# SDS-solubilized residual fraction of mouse Ba/F3 cells expressing FLT3-ITD in the tyrosine kinase domain [1-275 of 4405]

Untreated Ba/F3 mouse pro-B cells carrying FLT3 with an internal tandem duplication in the tyrosine kinase domain were taken through five sequential extractions. Whatever remained insoluble was then boiled in SDS to form this sixth fraction. It holds the most tightly bound nuclear material and insoluble structures.

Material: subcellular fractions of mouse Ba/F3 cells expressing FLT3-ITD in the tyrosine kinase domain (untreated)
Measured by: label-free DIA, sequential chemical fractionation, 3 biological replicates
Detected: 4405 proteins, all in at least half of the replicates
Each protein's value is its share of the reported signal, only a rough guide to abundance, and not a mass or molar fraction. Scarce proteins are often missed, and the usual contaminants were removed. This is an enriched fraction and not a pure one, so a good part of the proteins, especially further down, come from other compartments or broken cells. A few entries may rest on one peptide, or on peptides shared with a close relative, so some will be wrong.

| symbol | description | abundance (ppm) | found in |
| --- | --- | --- | --- |
| Hist4h4 |  | 120000 | 3/3 |
| Hist1h1e |  | 39000 | 3/3 |
| Hist1h1b |  | 27000 | 3/3 |
| Hnrnpa2b1 | Heterogeneous nuclear ribonucleoproteins A2/B1 | 13000 | 3/3 |
| Hnrnpa1 | Heterogeneous nuclear ribonucleoprotein A1 | 11000 | 3/3 |
| Fbll1 | RNA 2'-O-methyltransferase FBLL1 | 9600 | 3/3 |
| Ncl | Nucleolin | 8700 | 3/3 |
| Npm1 | Nucleophosmin | 6800 | 3/3 |
| Vim | Vimentin | 6600 | 3/3 |
| Atp5f1b | ATP synthase F(1) complex catalytic subunit beta, mitochondrial | 6300 | 3/3 |
| Hnrnpc | Heterogeneous nuclear ribonucleoproteins C1/C2 | 5700 | 3/3 |
| Eef1a1 | Elongation factor 1-alpha 1 | 5600 | 3/3 |
| Hspa8 | Heat shock cognate 71 kDa protein | 5200 | 3/3 |
| Snu13 | NHP2-like protein 1 | 5000 | 3/3 |
| Hnrnpu | Heterogeneous nuclear ribonucleoprotein U | 4700 | 3/3 |
| Rpsa | Small ribosomal subunit protein uS2 | 4500 | 3/3 |
| Lmnb1 | Lamin-B1 | 4400 | 3/3 |
| Srsf1 | Serine/arginine-rich splicing factor 1 | 4300 | 3/3 |
| Hnrnpk | Heterogeneous nuclear ribonucleoprotein K | 4300 | 3/3 |
| Slc25a5 | ADP/ATP translocase 2 | 4300 | 3/3 |
| Nolc1 | Nucleolar and coiled-body phosphoprotein 1 | 4100 | 3/3 |
| Rpl7a | Large ribosomal subunit protein eL8 | 4100 | 3/3 |
| Rps28 | Small ribosomal subunit protein eS28 | 4100 | 3/3 |
| Rplp2 | Large ribosomal subunit protein P2 | 4100 | 3/3 |
| Hnrnpab | Heterogeneous nuclear ribonucleoprotein A/B | 3800 | 3/3 |
| Hist1h1a |  | 3700 | 3/3 |
| Ddx5 | Probable ATP-dependent RNA helicase DDX5 | 3500 | 3/3 |
| Hist1h1c |  | 3400 | 3/3 |
| H1f0 |  | 3400 | 3/3 |
| Rpl18 | Large ribosomal subunit protein eL18 | 3300 | 3/3 |
| Rpl27a | Large ribosomal subunit protein uL15 | 3200 | 3/3 |
| Rpl14 | Large ribosomal subunit protein eL14 | 3200 | 3/3 |
| Hnrnpa0 | Heterogeneous nuclear ribonucleoprotein A0 | 2900 | 3/3 |
| Hnrnpd | Heterogeneous nuclear ribonucleoprotein D0 | 2900 | 3/3 |
| Rps25 | Small ribosomal subunit protein eS25 | 2800 | 3/3 |
| Ddx21 | Nucleolar RNA helicase 2 | 2800 | 3/3 |
| Nhp2 | H/ACA ribonucleoprotein complex subunit 2 | 2800 | 3/3 |
| Rpl13 | Large ribosomal subunit protein eL13 | 2800 | 3/3 |
| H2afy |  | 2700 | 3/3 |
| Tmpo |  | 2700 | 3/3 |
| Rpl12 | Large ribosomal subunit protein uL11 | 2600 | 3/3 |
| Tubb5 | Tubulin beta-5 chain | 2600 | 3/3 |
| Hnrnpl | Heterogeneous nuclear ribonucleoprotein L | 2600 | 3/3 |
| Rps13 | Small ribosomal subunit protein uS15 | 2600 | 3/3 |
| Hist1h1d |  | 2600 | 3/3 |
| Mdh2 | Malate dehydrogenase, mitochondrial | 2600 | 3/3 |
| Srsf7 | Serine/arginine-rich splicing factor 7 | 2500 | 3/3 |
| Rps3 | Small ribosomal subunit protein uS3 | 2500 | 3/3 |
| Snrpd2 | Small nuclear ribonucleoprotein Sm D2 | 2500 | 3/3 |
| Elavl1 | ELAV-like protein 1 | 2500 | 3/3 |
| Hnrnpm | Heterogeneous nuclear ribonucleoprotein M | 2400 | 3/3 |
| Rps8 | Small ribosomal subunit protein eS8 | 2300 | 3/3 |
| Phb2 | Prohibitin-2 | 2300 | 3/3 |
| Rpl27 | Large ribosomal subunit protein eL27 | 2300 | 3/3 |
| Pcbp1 | Poly(rC)-binding protein 1 | 2300 | 3/3 |
| Map3k19 | Mitogen-activated protein kinase kinase kinase 19 | 2200 | 3/3 |
| Snrpd3 | Small nuclear ribonucleoprotein Sm D3 | 2200 | 3/3 |
| Ssr1 | Translocon-associated protein subunit alpha | 2200 | 3/3 |
| Pkm | Pyruvate kinase PKM | 2200 | 3/3 |
| Phb |  | 2200 | 3/3 |
| Lrrc59 | Leucine-rich repeat-containing protein 59 | 2100 | 3/3 |
| Ybx1 | Y-box-binding protein 1 | 2100 | 3/3 |
| Rps14 | Small ribosomal subunit protein uS11 | 2100 | 3/3 |
| Mybbp1a | Myb-binding protein 1A | 2100 | 3/3 |
| Hnrnpf | Heterogeneous nuclear ribonucleoprotein F | 2100 | 3/3 |
| Rsl1d1 | Ribosomal L1 domain-containing protein 1 | 2100 | 3/3 |
| Shmt2 | Serine hydroxymethyltransferase, mitochondrial | 2000 | 3/3 |
| H2afx |  | 2000 | 3/3 |
| Tardbp | TAR DNA-binding protein 43 | 2000 | 3/3 |
| Rpl38 | Large ribosomal subunit protein eL38 | 2000 | 3/3 |
| Tra2b | Transformer-2 protein homolog beta | 2000 | 3/3 |
| Rps6 | Small ribosomal subunit protein eS6 | 1900 | 3/3 |
| Rpl4 | Large ribosomal subunit protein uL4 | 1900 | 3/3 |
| Rpl23 | Large ribosomal subunit protein uL14 | 1800 | 3/3 |
| Hp1bp3 | Heterochromatin protein 1-binding protein 3 | 1800 | 3/3 |
| Lmnb2 | Lamin-B2 | 1800 | 3/3 |
| Gcc2 | GRIP and coiled-coil domain-containing protein 2 | 1700 | 3/3 |
| Hmga1 | High mobility group protein HMG-I/HMG-Y | 1700 | 3/3 |
| Rack1 | Small ribosomal subunit protein RACK1 | 1700 | 3/3 |
| Hsp90ab1 | Heat shock protein HSP 90-beta | 1700 | 3/3 |
| Banf1 | Barrier-to-autointegration factor | 1700 | 3/3 |
| Ptbp1 | Polypyrimidine tract-binding protein 1 | 1700 | 3/3 |
| Srsf3 | Serine/arginine-rich splicing factor 3 | 1700 | 3/3 |
| Rpl26 | Large ribosomal subunit protein uL24 | 1700 | 3/3 |
| Ldha | L-lactate dehydrogenase A chain | 1600 | 3/3 |
| Ppia | Peptidyl-prolyl cis-trans isomerase A | 1600 | 3/3 |
| Rps9 | Small ribosomal subunit protein uS4 | 1600 | 3/3 |
| Rpl30 | Large ribosomal subunit protein eL30 | 1600 | 3/3 |
| Rpn1 | Dolichyl-diphosphooligosaccharide--protein glycosyltransferase subunit 1 | 1600 | 3/3 |
| Fbl | rRNA 2'-O-methyltransferase fibrillarin | 1500 | 3/3 |
| Atp5mg | ATP synthase F(0) complex subunit g, mitochondrial | 1500 | 3/3 |
| Srsf2 | Serine/arginine-rich splicing factor 2 | 1500 | 3/3 |
| Ppib | Peptidyl-prolyl cis-trans isomerase B | 1500 | 3/3 |
| Rplp0 | Large ribosomal subunit protein uL10 | 1500 | 3/3 |
| Rpl22 | Large ribosomal subunit protein eL22 | 1500 | 3/3 |
| Cbx3 | Chromobox protein homolog 3 | 1500 | 3/3 |
| Hspa5 | Endoplasmic reticulum chaperone BiP | 1500 | 3/3 |
| Syncrip | Heterogeneous nuclear ribonucleoprotein Q | 1500 | 3/3 |
| Top1 | DNA topoisomerase 1 | 1500 | 3/3 |
| Aldoa | Fructose-bisphosphate aldolase A | 1500 | 3/3 |
| Rpl6 | Large ribosomal subunit protein eL6 | 1500 | 3/3 |
| Rps19 | Small ribosomal subunit protein eS19 | 1400 | 3/3 |
| Lbr | Delta(14)-sterol reductase LBR | 1400 | 3/3 |
| Raly | RNA-binding protein Raly | 1400 | 3/3 |
| Vapa | Vesicle-associated membrane protein-associated protein A | 1400 | 3/3 |
| Ddost | Dolichyl-diphosphooligosaccharide--protein glycosyltransferase 48 kDa subunit | 1400 | 3/3 |
| Dkc1 | H/ACA ribonucleoprotein complex subunit DKC1 | 1400 | 3/3 |
| Hnrnpdl | Heterogeneous nuclear ribonucleoprotein D-like | 1400 | 3/3 |
| Tagln2 | Transgelin-2 | 1300 | 3/3 |
| Pi4k2a | Phosphatidylinositol 4-kinase type 2-alpha | 1300 | 3/3 |
| Rbm3 | RNA-binding protein 3 | 1300 | 3/3 |
| Dhx9 | ATP-dependent RNA helicase A | 1300 | 3/3 |
| Rpl31 | Large ribosomal subunit protein eL31 | 1300 | 3/3 |
| Trim28 | Transcription intermediary factor 1-beta | 1300 | 3/3 |
| Rbm39 | RNA-binding protein 39 | 1300 | 3/3 |
| Dek | Protein DEK | 1300 | 3/3 |
| Hspa9 | Stress-70 protein, mitochondrial | 1300 | 3/3 |
| Rps3a | Small ribosomal subunit protein eS1 | 1300 | 3/3 |
| Hmgb2 | High mobility group protein B2 | 1300 | 3/3 |
| Rcc2 | Protein RCC2 | 1300 | 3/3 |
| Vdac1 | Non-selective voltage-gated ion channel VDAC1 | 1300 | 3/3 |
| Fau | Ubiquitin-like FUBI-ribosomal protein eS30 fusion protein | 1300 | 3/3 |
| Snrpg | Small nuclear ribonucleoprotein G | 1300 | 3/3 |
| Pfn1 | Profilin-1 | 1200 | 3/3 |
| Lmna | Prelamin-A/C | 1200 | 3/3 |
| Rps16 | Small ribosomal subunit protein uS9 | 1200 | 3/3 |
| Sf3b3 | Splicing factor 3B subunit 3 | 1200 | 3/3 |
| Rps5 | Small ribosomal subunit protein uS7 | 1200 | 3/3 |
| Top2a | DNA topoisomerase 2-alpha | 1200 | 3/3 |
| Mocs3 | Adenylyltransferase and sulfurtransferase MOCS3 | 1200 | 2/3 |
| Atp5f1d | ATP synthase F(1) complex subunit delta, mitochondrial | 1200 | 3/3 |
| Fam162a | Protein FAM162A | 1200 | 3/3 |
| Hspe1 | 10 kDa heat shock protein, mitochondrial | 1200 | 3/3 |
| Rpl36 | Large ribosomal subunit protein eL36 | 1200 | 3/3 |
| Npm3 | Nucleoplasmin-3 | 1100 | 3/3 |
| Pgk1 | Phosphoglycerate kinase 1 | 1100 | 3/3 |
| Pcbp2 | Poly(rC)-binding protein 2 | 1100 | 3/3 |
| Snrpe | Small nuclear ribonucleoprotein E | 1100 | 3/3 |
| Rps20 | Small ribosomal subunit protein uS10 | 1100 | 3/3 |
| Gar1 | H/ACA ribonucleoprotein complex subunit 1 | 1100 | 3/3 |
| Hnrnpul2 | Heterogeneous nuclear ribonucleoprotein U-like protein 2 | 1100 | 3/3 |
| Vdac2 | Non-selective voltage-gated ion channel VDAC2 | 1100 | 3/3 |
| Nop56 | Nucleolar protein 56 | 1100 | 3/3 |
| Rcc1 | Regulator of chromosome condensation | 1100 | 3/3 |
| Sarnp | SAP domain-containing ribonucleoprotein | 1100 | 3/3 |
| Snrnp70 | U1 small nuclear ribonucleoprotein 70 kDa | 1100 | 3/3 |
| U2af2 | Splicing factor U2AF 65 kDa subunit | 1100 | 3/3 |
| Rpl5 | Large ribosomal subunit protein uL18 | 1100 | 3/3 |
| Ssb | Lupus La protein homolog | 1100 | 3/3 |
| Rps15a | Small ribosomal subunit protein uS8 | 1100 | 3/3 |
| Sf3b1 | Splicing factor 3B subunit 1 | 1100 | 3/3 |
| Rbm14 | RNA-binding protein 14 | 1100 | 3/3 |
| Apeh | Acylamino-acid-releasing enzyme | 1100 | 2/3 |
| Rpl8 | Large ribosomal subunit protein uL2 | 1000 | 3/3 |
| Eif5a | Eukaryotic translation initiation factor 5A-1 | 1000 | 3/3 |
| Snrpa1 | U2 small nuclear ribonucleoprotein A' | 1000 | 3/3 |
| Erh | Enhancer of rudimentary homolog | 1000 | 3/3 |
| Lyar | Cell growth-regulating nucleolar protein | 1000 | 3/3 |
| Plec | Plectin | 1000 | 3/3 |
| Hnrnph1 | Heterogeneous nuclear ribonucleoprotein H | 1000 | 3/3 |
| Clint1 | Clathrin interactor 1 | 1000 | 3/3 |
| Rps4x | Small ribosomal subunit protein eS4 | 1000 | 3/3 |
| Rps11 | Small ribosomal subunit protein uS17 | 1000 | 3/3 |
| Vdac3 | Non-selective voltage-gated ion channel VDAC3 | 1000 | 3/3 |
| Acta1 | Actin, alpha skeletal muscle | 1000 | 2/3 |
| Rpl10a | Large ribosomal subunit protein uL1 | 990 | 3/3 |
| Sfpq | Splicing factor, proline- and glutamine-rich | 990 | 3/3 |
| Hnrnpr |  | 980 | 3/3 |
| Thrap3 | Thyroid hormone receptor-associated protein 3 | 980 | 3/3 |
| Rpn2 | Dolichyl-diphosphooligosaccharide--protein glycosyltransferase subunit 2 | 980 | 3/3 |
| Nop58 | Nucleolar protein 58 | 980 | 3/3 |
| Prpf19 | Pre-mRNA-processing factor 19 | 970 | 3/3 |
| Nop2 | 28S rRNA (cytosine-C(5))-methyltransferase | 970 | 3/3 |
| Ssr4 | Translocon-associated protein subunit delta | 960 | 3/3 |
| Rpl7 | Large ribosomal subunit protein uL30 | 960 | 3/3 |
| Mthfd1l | Monofunctional C1-tetrahydrofolate synthase, mitochondrial | 960 | 3/3 |
| Matr3 | Matrin-3 | 950 | 3/3 |
| Sf3b2 | Splicing factor 3B subunit 2 | 940 | 3/3 |
| Rpl17 | Large ribosomal subunit protein uL22 | 940 | 3/3 |
| Ddx39a | ATP-dependent RNA helicase DDX39A | 940 | 3/3 |
| Rpl19 | Large ribosomal subunit protein eL19 | 940 | 3/3 |
| Rbbp4 | Histone-binding protein RBBP4 | 930 | 3/3 |
| Eno1 | Alpha-enolase | 930 | 3/3 |
| Canx | Calnexin | 920 | 3/3 |
| Cox5a | Cytochrome c oxidase subunit 5A, mitochondrial | 910 | 3/3 |
| Cfl1 | Cofilin-1 | 910 | 3/3 |
| Glud1 | Glutamate dehydrogenase 1, mitochondrial | 910 | 3/3 |
| Mlec | Malectin | 910 | 3/3 |
| Snrpf | Small nuclear ribonucleoprotein F | 910 | 3/3 |
| Asph | Aspartyl/asparaginyl beta-hydroxylase | 900 | 3/3 |
| Mrto4 | mRNA turnover protein 4 homolog | 890 | 3/3 |
| Nup93 | Nuclear pore complex protein Nup93 | 890 | 3/3 |
| Pdia3 | Protein disulfide-isomerase A3 | 890 | 3/3 |
| Atp5me | ATP synthase F(0) complex subunit e, mitochondrial | 880 | 3/3 |
| Myh9 | Myosin-9 | 880 | 3/3 |
| Ddx39b | Spliceosome RNA helicase Ddx39b | 870 | 3/3 |
| Rpl23a | Large ribosomal subunit protein uL23 | 860 | 3/3 |
| Rnps1 | RNA-binding protein with serine-rich domain 1 | 850 | 3/3 |
| Rangap1 | Ran GTPase-activating protein 1 | 850 | 3/3 |
| Cdca8 | Borealin | 840 | 3/3 |
| Pum3 | Pumilio homolog 3 | 840 | 3/3 |
| Srsf9 | Serine/arginine-rich splicing factor 9 | 820 | 3/3 |
| Mki67 | Proliferation marker protein Ki-67 | 820 | 3/3 |
| Cisd2 | CDGSH iron-sulfur domain-containing protein 2 | 820 | 3/3 |
| Bclaf1 | Bcl-2-associated transcription factor 1 | 820 | 3/3 |
| Eef1d | Elongation factor 1-delta | 810 | 3/3 |
| Immt | MICOS complex subunit Mic60 | 810 | 3/3 |
| Hsd17b10 | 3-hydroxyacyl-CoA dehydrogenase type-2 | 810 | 3/3 |
| Naca |  | 790 | 3/3 |
| Srsf6 | Serine/arginine-rich splicing factor 6 | 790 | 3/3 |
| Khdrbs1 | KH domain-containing, RNA-binding, signal transduction-associated protein 1 | 790 | 3/3 |
| Sap18 | Histone deacetylase complex subunit SAP18 | 790 | 3/3 |
| Eef1g | Elongation factor 1-gamma | 780 | 3/3 |
| Pdia6 | Protein disulfide-isomerase A6 | 780 | 3/3 |
| Rps26 | Small ribosomal subunit protein eS26 | 770 | 3/3 |
| Cebpe | CCAAT/enhancer-binding protein epsilon | 760 | 3/3 |
| Prdx1 | Peroxiredoxin-1 | 760 | 3/3 |
| Lyz1 | Lysozyme C-1 | 760 | 3/3 |
| Rpl15 | Large ribosomal subunit protein eL15 | 740 | 3/3 |
| Rrs1 | Ribosome biogenesis regulatory protein homolog | 740 | 3/3 |
| Rps17 | Small ribosomal subunit protein eS17 | 740 | 3/3 |
| Ddx17 | Probable ATP-dependent RNA helicase DDX17 | 730 | 3/3 |
| Pa2g4 | Proliferation-associated protein 2G4 | 730 | 3/3 |
| Sub1 | Activated RNA polymerase II transcriptional coactivator p15 | 730 | 3/3 |
| Ilf3 | Interleukin enhancer-binding factor 3 | 730 | 3/3 |
| Atp5md |  | 730 | 3/3 |
| Acin1 | Apoptotic chromatin condensation inducer in the nucleus | 730 | 3/3 |
| Rpl24 | Large ribosomal subunit protein eL24 | 720 | 3/3 |
| Mcm3 | DNA replication licensing factor MCM3 | 720 | 3/3 |
| Hsp90b1 | Endoplasmin | 710 | 3/3 |
| Tra2a | Transformer-2 protein homolog alpha | 710 | 3/3 |
| Eif4a1 | Eukaryotic initiation factor 4A-I | 700 | 3/3 |
| Smarca5 | SWI/SNF-related matrix-associated actin-dependent regulator of chromatin subfamily A member 5 | 700 | 3/3 |
| Mogs | Mannosyl-oligosaccharide glucosidase | 690 | 3/3 |
| Tpi1 | Triosephosphate isomerase | 690 | 3/3 |
| Lsm3 | U6 snRNA-associated Sm-like protein LSm3 | 690 | 3/3 |
| Eftud2 | 116 kDa U5 small nuclear ribonucleoprotein component | 680 | 3/3 |
| Baz1b | Tyrosine-protein kinase BAZ1B | 680 | 3/3 |
| Khsrp | Far upstream element-binding protein 2 | 680 | 3/3 |
| Rab5c | Ras-related protein Rab-5C | 680 | 3/3 |
| Mroh6 |  | 670 | 2/3 |
| Rpl3 | Large ribosomal subunit protein uL3 | 670 | 3/3 |
| Mcm2 | DNA replication licensing factor MCM2 | 660 | 3/3 |
| Mcm5 | DNA replication licensing factor MCM5 | 660 | 3/3 |
| Mtdh | Protein LYRIC | 660 | 3/3 |
| Ilf2 | Interleukin enhancer-binding factor 2 | 650 | 3/3 |
| Ywhaz | 14-3-3 protein zeta/delta | 650 | 3/3 |
| Ruvbl1 | RuvB-like 1 | 650 | 3/3 |
| Hsp90aa1 | Heat shock protein HSP 90-alpha | 650 | 3/3 |
| Arpc4 | Actin-related protein 2/3 complex subunit 4 | 650 | 3/3 |
| Alyref | THO complex subunit 4 | 640 | 3/3 |
| Rpl21 | Large ribosomal subunit protein eL21 | 640 | 3/3 |
| Rpl35a | Large ribosomal subunit protein eL33 | 640 | 3/3 |
| Anp32a | Acidic leucine-rich nuclear phosphoprotein 32 family member A | 640 | 3/3 |
| Nup62 | Nuclear pore glycoprotein p62 | 640 | 3/3 |
| Nifk | MKI67 FHA domain-interacting nucleolar phosphoprotein | 640 | 3/3 |
| Rpl35 | Large ribosomal subunit protein uL29 | 630 | 3/3 |
| Brwd1 | Bromodomain and WD repeat-containing protein 1 | 630 | 2/3 |
| Mtco2 | Cytochrome c oxidase subunit 2 | 630 | 3/3 |
| Prdx4 | Peroxiredoxin-4 | 630 | 3/3 |
| Rps10 | Small ribosomal subunit protein eS10 | 620 | 3/3 |
| Rpl28 | Large ribosomal subunit protein eL28 | 620 | 3/3 |
| Txn | Thioredoxin | 620 | 3/3 |
| Nono | Non-POU domain-containing octamer-binding protein | 620 | 3/3 |
| Prdx3 | Thioredoxin-dependent peroxide reductase, mitochondrial | 620 | 3/3 |
| Spcs3 | Signal peptidase complex subunit 3 | 620 | 3/3 |
| Vcp | Transitional endoplasmic reticulum ATPase | 620 | 3/3 |
| Manf | Mesencephalic astrocyte-derived neurotrophic factor | 610 | 3/3 |
| Cbx5 | Chromobox protein homolog 5 | 610 | 3/3 |
| Ssr3 | Translocon-associated protein subunit gamma | 610 | 3/3 |
| C1qbp | Complement component 1 Q subcomponent-binding protein, mitochondrial | 610 | 3/3 |
| Hspd1 | 60 kDa heat shock protein, mitochondrial | 610 | 3/3 |
| Prdx5 | Peroxiredoxin-5, mitochondrial | 610 | 3/3 |
| Sf3b6 | Splicing factor 3B subunit 6 | 610 | 3/3 |
| Cbx1 | Chromobox protein homolog 1 | 600 | 3/3 |

Histone H4 and linker histones top the list, along with hnRNPs, nucleolar proteins and ribosomal proteins. Nuclear envelope and scaffold components, lamin B1 and thymopoietin, appear together with vimentin and tubulin, consistent with an insoluble nuclear and cytoskeletal residue.